Title: Protein abundance in unstressed Pyrococcus furiosus DSM 3638 cells (rows 1–282 of 846)

Pyrococcus furiosus is an anaerobic hyperthermophilic archaeon that grows optimally near 100 °C by fermenting peptides and sugars, using elemental sulfur as an electron acceptor when it is available. These cells were grown under normal conditions without heat shock and served as the reference for a heat shock time course. Proteins were measured by label-free shotgun mass spectrometry.

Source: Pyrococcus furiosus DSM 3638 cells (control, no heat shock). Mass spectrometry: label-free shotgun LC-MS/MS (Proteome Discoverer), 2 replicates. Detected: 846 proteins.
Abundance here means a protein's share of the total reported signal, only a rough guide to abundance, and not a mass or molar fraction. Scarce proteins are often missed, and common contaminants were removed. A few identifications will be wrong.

gene,name,share (ppm)
gdhA,Glutamate dehydrogenase,190000
ppsA,Phosphoenolpyruvate synthase,37000
PF0121,putative aspartate aminotransferase,33000
PF1203,formaldehyde:ferredoxin oxidoreductase,28000
glyA,Serine hydroxymethyltransferase,27000
PF1974,"thermosome, single subunit",26000
PF1399,"Putative ATPase, vanadate-sensitive",21000
PF0613,hypothetical protein PF0613,19000
tuf,Elongation factor 1-alpha,15000
pyrG,CTP synthase,15000
hydA,Sulfhydrogenase 1 subunit alpha,14000
PF0547,hypothetical protein PF0547,14000
PF1547,Endoglucanase,14000
porG,Pyruvate/ketoisovalerate oxidoreductases common subunit gamma,14000
PF0265,2-amino-3-ketobutyrate CoA ligase (glycine acetyl transferase),12000
PF1394,Phosphoglycerate dehydrogenase,11000
porB,Pyruvate synthase subunit PorB,11000
PF0233,hypothetical protein PF0233,11000
hydG,Sulfhydrogenase 1 subunit gamma,10000
PF0694,flavoprotein,9900
gap,Glyceraldehyde-3-phosphate dehydrogenase,9800
enc,Ferritin-like-encapsulin shell fusion protein,9200
porA,Pyruvate synthase subunit PorA,7700
PF1421,Hypothetical 4-aminobutyrate aminotransferase,7700
PF0533,indolepyruvate ferredoxin oxidoreductase subunit a,7300
hydB,Sulfhydrogenase 1 subunit beta,7200
ahcY,Adenosylhomocysteinase,7100
PF1472,Aspartate/serine transaminase,7100
acdBII,Acetate--CoA ligase [ADP-forming] II subunit beta,6800
PF1838,hypothetical protein PF1838,6600
vorA,Ketoisovalerate oxidoreductase subunit VorA,6400
AAA73423.1,prolyl endopeptidase,6100
PF0337,flagellin b2 precursor,6000
psmA,Proteasome subunit alpha,5900
PF0754,2-keto acid:ferredoxin oxidoreductase subunit alpha,5500
acdAII,Acetate--CoA ligase [ADP-forming] II subunit alpha,5500
PF1253,Aspartate transaminase,5400
PF0220,Hexulose-6-phosphate synthase (D-arabino 3-hexulose 6-phosphate formaldehyde lyase),5400
acdAI,Acetate--CoA ligase [ADP-forming] I subunit alpha,5100
PF1105,Pyrazinamidase/nicotinamidase pxnc,5100
fusA,Elongation factor 2,5000
PF0973,acetyl CoA synthase,4900
gcvPB,Probable glycine dehydrogenase (decarboxylating) subunit 2,4800
pckG,Phosphoenolpyruvate carboxykinase [GTP],4600
acdBI,Acetate--CoA ligase [ADP-forming] I subunit beta,4500
PF0751,flavoprotein,4400
PF1033,Peroxiredoxin,4300
vorB,Ketoisovalerate oxidoreductase subunit VorB,4200
PF1374,lipoate-protein ligase A,4200
PF1831,Archaeal histone A,4100
PF0972,Hydroxymethylglutaryl-CoA synthase,3900
PF0753,2-keto acid:ferredoxin oxidoreductase subunit beta,3700
PF0318,Acylaminoacyl-peptidase-like protein,3600
PF0929,hypothetical protein PF0929,3500
argF,"Ornithine carbamoyltransferase, anabolic",3500
vorD,Ketoisovalerate oxidoreductase subunit VorD,3300
PF1497,putative transaminase,3200
PF0868,NDP-sugar synthase,3000
tdh,L-threonine 3-dehydrogenase,3000
PF1481,hypothetical protein PF1481,2900
PF0534,indolepyruvate ferredoxin oxidoreductase subunit b,2700
PF1722,Archaeal histone B,2600
PF1199,hypothetical protein PF1199,2600
PF1961,tungsten-containing formaldehyde ferredoxin oxidoreductase wor4,2600
PF1077,hypothetical protein PF1077,2500
PF1195,hypothetical protein PF1195,2400
PF0597,IAA-amino acid hydrolase homolog 1 precursor,2400
PF0298,hypothetical protein PF0298,2400
PF1532,NADH oxidase,2300
thrS,Threonine--tRNA ligase,2300
pdxS,Pyridoxal 5'-phosphate synthase subunit PdxS,2300
PF1564,DNA-directed RNA polymerase subunit B,2300
PF1574,hypothetical protein PF1574,2300
rpl7ae,Large ribosomal subunit protein eL8,2300
PF1245,hypothetical d-nopaline dehydrogenase,2200
gcvPA,Probable glycine dehydrogenase (decarboxylating) subunit 1,2100
fdxA,Ferredoxin,2100
pcn,DNA polymerase sliding clamp,2100
PF1246,"sarcosine oxidase, subunit beta",2100
PF1858,cysteine synthase,2100
PF1349,Putative methylthioribose-1-phosphate isomerase,2100
eno,Enolase,2000
PF0303,UPF0284 protein PF0303,2000
PF1948,hypothetical protein PF1948,2000
PF0559,hydrogenase expression/formation regulatory protein,2000
PF0164,NifS protein,1900
PF1477,methylmalonyl-CoA mutase,1800
PF1932,hypothetical protein PF1932,1800
infB,Probable translation initiation factor IF-2,1800
serS,Serine--tRNA ligase,1800
rtcB,tRNA-splicing ligase RtcB,1700
hydD,Sulfhydrogenase 1 subunit delta,1700
PF1768,2-keto acid:ferredoxin oxidoreductase subunit alpha,1700
PF1573,TldD protein homolog,1600
wor5,"Aliphatic sulfonate oxidoreductase, WOR-like subunit",1600
alaS,Alanine--tRNA ligase,1600
PF1196,hypothetical protein PF1196,1600
ftsZ1,Cell division protein FtsZ 1,1600
gcvT,Probable aminomethyltransferase,1500
PF0695,hypothetical protein PF0695,1500
PF1772,2-keto acid:ferredoxin oxidoreductase subunit beta,1500
PF0015,hypothetical protein PF0015,1500
atpB,A-type ATP synthase subunit B,1400
PF1111,hypothetical protein PF1111,1400
nsr,NAD(P)H sulfur oxidoreductase (CoA-dependent),1400
PF1076,TldD protein homolog,1400
mtnP,S-methyl-5'-thioadenosine phosphorylase,1400
PF0321,related to inosine monophosphate dehydrogenase,1400
atpA,A-type ATP synthase subunit A,1400
metG,Methionine--tRNA ligase,1300
PF1882,"Cell division control protein 48, AAA family",1300
PF1931,UPF0273 protein PF1931,1300
PF0010,Putative 1-aminocyclopropane-1-carboxylate deaminase,1300
acaC,DUF35 domain-containing scaffold protein,1300
PF1764,UPF0173 metal-dependent hydrolase PF1764,1300
PF1563,DNA-directed RNA polymerase subunit A',1300
PF0097,Digeranylgeranylglycerophospholipid reductase,1300
PF0142,Plant-type L-asparaginase,1300
guaAB,GMP synthase [glutamine-hydrolyzing] subunit B,1200
PF0722,alkyl hydroperoxide reductase subunit C,1200
PF1102,bifunctional short chain isoprenyl diphosphate synthase,1200
PF0755,Non-phosphorylating glyceraldehyde-3-phosphate dehydrogenase,1200
pfdA,Prefoldin subunit alpha,1200
PF0589,mannose-6-phosphate isomerase/mannose-1-phosphate guanylyl transferase,1200
PF0608,Alcohol dehydrogenase,1200
cysS,Cysteine--tRNA ligase,1200
mat,S-adenosylmethionine synthase,1100
PF0715,NAD(P)H oxidase,1100
PF0370,Phosphoglycerate dehydrogenase,1100
PF0671,"methylmalonyl-CoAdecarboxylase, subunit alpha",1000
albA,DNA/RNA-binding protein Alba,1000
PF1904,nicotinate-nucleotide pyrophosphorylase,1000
PF1591,Dipeptide transport protein,1000
PF0747,Putative proline dipeptidase,1000
eif2g,Translation initiation factor 2 subunit gamma,1000
PF1771,2-keto acid:ferredoxin oxidoreductase subunit alpha,990
pgk,Phosphoglycerate kinase,990
fba,Fructose-bisphosphate aldolase class 1,980
PF1960,aldose reductase,970
PF1122,hypothetical protein PF1122,950
PF0335,"flagella-related protein D, putative",950
PF1616,myo-inositol-1-phosphate synthase,940
rgy,Reverse gyrase,930
PF0193,Putative ABC transport ATP binding protein,930
rbcL,Ribulose bisphosphate carboxylase,930
PF1355,NDP-sugar dehydrogenase,920
tgtA,tRNA-guanine(15) transglycosylase,910
speH,S-adenosylmethionine decarboxylase proenzyme,890
PF0380,hypothetical protein PF0380,880
PF0369,putative endoglucanase,880
gor,Glyceraldehyde-3-phosphate:ferredoxin oxidoreductase,880
PF0230,Transcription regulatory protein,870
PF1190,hypothetical protein PF1190,870
PF1372,hypothetical protein PF1372,860
prs,Ribose-phosphate pyrophosphokinase,860
proS,Proline--tRNA ligase,850
PF1383,hypothetical protein PF1383,850
PF0102,hypothetical protein PF0102,850
pfdB,Prefoldin subunit beta,850
eif5a,Translation initiation factor 5A,830
PF1534,stomatin homolog,800
porD,Pyruvate synthase subunit PorD,750
PF1770,2-keto acid:ferredoxin oxidoreductase subunit gamma,740
PF1718,hypothetical protein PF1718,740
PF0845,2-keto acid:ferredoxin oxidoreductase subunit alpha,740
PF1769,2-keto acid:ferredoxin oxidoreductase subunit beta,740
rpo1C,DNA-directed RNA polymerase subunit Rpo1C,720
rrp41,Exosome complex component Rrp41,710
mngA,Mannosyl-3-phosphoglycerate synthase,710
PF1197,NAD(P)H:rubredoxin oxidoreductase,700
PF0194,"dipeptide ABC transporter, ATP-binding protein",680
pyrB,Aspartate carbamoyltransferase catalytic subunit,680
PF0588,phospho-sugar mutase,680
gatE,Glutamyl-tRNA(Gln) amidotransferase subunit E,650
PF0246,hypothetical protein PF0246,650
PF0162,hypothetical protein PF0162,650
PF0402,UDP- or dTTP-glucose 4-epimerase or 4-6-dehydratase,650
PF1022,"transcriptional regulatory protein, asnC family",650
PF1459,hypothetical protein PF1459,640
gltX,Glutamate--tRNA ligase,640
aspS,Aspartate--tRNA(Asp) ligase,640
PF0020,UPF0173 protein PF0020,640
PF1017,hypothetical protein PF1017,640
PF0353,hypothetical protein PF0353,630
PF0612,hypothetical protein PF0612,630
PF0139,2-keto acid:ferredoxin oxidoreductase subunit gamma,630
PF2017,hypothetical protein PF2017,620
PF1557,hypothetical protein PF1557,620
PF0200,hypothetical protein PF0200,610
PF1238,Putative ABC transporter (ATP-binding protein),600
PF0560,hypothetical protein PF0560,590
PF1827,hypothetical protein PF1827,580
top6A,Type 2 DNA topoisomerase 6 subunit A,580
PF0846,hypothetical protein PF0846,570
rpl24,Large ribosomal subunit protein uL24,560
PF1795,sarcosine oxidase subunit alpha,550
asnS,Asparagine--tRNA ligase,550
PF2025,hypothetical protein PF2025,540
nadA,Quinolinate synthase,540
pheS,Phenylalanine--tRNA ligase alpha subunit,540
ileS,Isoleucine--tRNA ligase,540
PF1044,hypothetical protein PF1044,540
PF0726,hypothetical protein PF0726,530
psmB1,Proteasome subunit beta 1,520
PF1542,Putative snRNP Sm-like protein,520
tpiA,Triosephosphate isomerase,520
PF0014,hypothetical protein PF0014,510
PF1535,alpha-glucan phosphorylase,510
PF0853,6-oxopurine nucleoside phosphorylase,500
PF0607,hypothetical protein PF0607,500
tyrS,Tyrosine--tRNA ligase,500
PF1042,hypothetical protein PF1042,490
pyrI,Aspartate carbamoyltransferase regulatory chain,490
lysS,Lysine--tRNA ligase,490
PF0192,Hypothetical oligopeptide transport system permease protein appc,490
PF1883,small heat shock protein,490
PF1036,hypothetical protein PF1036,480
PF1774,"iron (III) ABC transporter, ATP-binding protein",480
glyS,Glycine--tRNA ligase,470
PF0149,putative alcohol dehydrogenase/reductase,470
rtc,RNA 3'-terminal phosphate cyclase,470
rnr,Vitamin B12-dependent ribonucleoside-diphosphate reductase,470
mbhL,Membrane-bound hydrogenase subunit alpha,470
ndk,Nucleoside diphosphate kinase,470
pfpI,Deglycase PfpI,460
PF1967,hypothetical protein PF1967,460
PF0602,hypothetical protein PF0602,450
gatD,Glutamyl-tRNA(Gln) amidotransferase subunit D,450
PF0056,putative carbohydrate binding protein,450
glmM,Probable phosphoglucosamine mutase,440
PF1773,2-keto acid:ferredoxin oxidoreductase subunit gamma,440
PF0692,PRISMANE PROTEIN HOMOLOG,430
lig,DNA ligase,430
cmr4,CRISPR system Cmr endoribonuclease Cmr4,430
PF0248,hypothetical protein PF0248,430
PF0604,hydrogenase expression/formation protein,430
guaB,Inosine-5'-monophosphate dehydrogenase,420
nusA,hypothetical protein PF1214,420
moaB,Molybdopterin adenylyltransferase,420
PF1340,hypothetical protein PF1340,420
PF0235,glucose-1-phosphate thymidylyltransferase,420
rpo3,DNA-directed RNA polymerase subunit Rpo3,410
PF1284,hypothetical protein PF1284,410
PF0463,Hydrolase related to 2-haloalkanoic acid dehalogenase,410
gcvH,Probable glycine cleavage system H protein,410
PF0442,beta-glucosidase,410
PF0750,hypothetical protein PF0750,410
sudB,Sulfide dehydrogenase subunit beta,400
PF0693,hypothetical protein PF0693,400
PF0886,hypothetical protein PF0886,400
PF1065,hypothetical protein PF1065,400
PF0725,hypothetical protein PF0725,390
upp,Uracil phosphoribosyltransferase,390
apgM,"2,3-bisphosphoglycerate-independent phosphoglycerate mutase",390
PF0099,hypothetical protein PF0099,390
PF1187,hypothetical protein PF1187,390
PF1104,Homoserine dehydrogenase,380
PF1339,hypothetical protein PF1339,380
PF0643,hypothetical protein PF0643,380
PF0057,hypothetical protein PF0057,380
PF1479,"Aliphatic sulfonate oxidoreductase, polyferredoxin-like subunit",380
PF1142,hypothetical protein PF1142,380
tmcA,tRNA(Met) cytidine acetyltransferase TmcA,370
thi4,Thiamine thiazole synthase,370
PF1073,hypothetical protein PF1073,370
PF0874,Membrane dipeptidase,370
leuS,Leucine--tRNA ligase,360
PF0251,hypothetical protein PF0251,360
rrp42,Exosome complex component Rrp42,360
PF0670,RNase L inhibitor,350
PF0522,Aspartate transaminase,350
PF0616,Nucleotide-binding protein (Mrp/nbp35 family),340
PF0339,Methyltransferase,340
pxpA,5-oxoprolinase subunit A,340
PF1356,glucose-1-phosphate uridylyltransferase,340
cmr2,CRISPR system Cmr subunit Cmr2,340
trpS,Tryptophan--tRNA ligase,340
PF1405,cleavage and polyadenylation specifity factor protein,340
PF0794,UDP-N-acetylglucosamine 2-epimerase,340
PF1056,Aspartate-semialdehyde dehydrogenase,340
PF1483,hypothetical protein PF1483,330
ppa,Inorganic pyrophosphatase,330

Glutamate dehydrogenase is by far the most abundant protein, consistent with its central role in amino acid fermentation in this organism. Subunits of pyruvate ferredoxin oxidoreductase, sulfhydrogenase I and ADP-forming acetyl-CoA synthetase are also prominent, reflecting the ferredoxin-linked fermentative metabolism. Several aminotransferases and the ferritin-like encapsulin shell protein rank high as well. Values are each protein's share of the total measured signal, not absolute amounts.